# PC 48:2

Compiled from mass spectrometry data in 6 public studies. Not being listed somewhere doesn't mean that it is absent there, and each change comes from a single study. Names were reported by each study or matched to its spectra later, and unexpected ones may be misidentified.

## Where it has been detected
- HEK293 cells (Homo sapiens)  1 study
- 22Rv1 cells (Homo sapiens)  1 study
- HEK293T cells (Homo sapiens)  1 study
- MIA PaCa-2 cells (Homo sapiens)  1 study
- foreskin fibroblasts (Homo sapiens with human cytomegalovirus)  1 study
- RCC4 cells (Homo sapiens)  1 study

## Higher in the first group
- HCMV infection vs mock infection, 48 h post-infection, in human foreskin fibroblast (HFF) cells grown to confluence and serum-starved: 13× (n=3)
- HCMV infection vs mock infection, 72 h post-infection, in human foreskin fibroblast (HFF) cells grown to confluence and serum-starved: 53× (n=3)
- HCMV infection vs mock infection, 96 h post-infection, in human foreskin fibroblast (HFF) cells grown to confluence and serum-starved: 54× (n=3)
- HCMV infection vs mock infection, 120 h post-infection, in human foreskin fibroblast (HFF) cells grown to confluence and serum-starved: 57× (n=3)